== Sphingosine-1-phosphate species in fasting plasma of Beagle dogs ==

Fasting lithium-heparin plasma was drawn from adult Beagle dogs before the start of a short prednisolone treatment. Sphingosine-1-phosphate, a signalling lipid carried in blood, was derivatized and measured with its variants that differ in the sphingoid base.

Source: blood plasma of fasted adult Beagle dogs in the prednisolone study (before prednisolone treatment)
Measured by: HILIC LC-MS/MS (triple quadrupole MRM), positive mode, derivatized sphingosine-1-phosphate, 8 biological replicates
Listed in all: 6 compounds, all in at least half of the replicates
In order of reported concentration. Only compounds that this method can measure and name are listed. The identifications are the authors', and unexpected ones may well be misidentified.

S1P 18:1;O2
S1P 18:2;O2
S1P 18:0;O2
S1P 17:1
S1P 16:1;O2
S1P 19:1

The usual d18:1 sphingosine base is the main form, followed by the d18:2 and saturated d18:0 bases, while the odd-chain d17:1 and d19:1 forms are minor. Much of plasma S1P comes from red cells and platelets, so how the blood is handled can shift its level.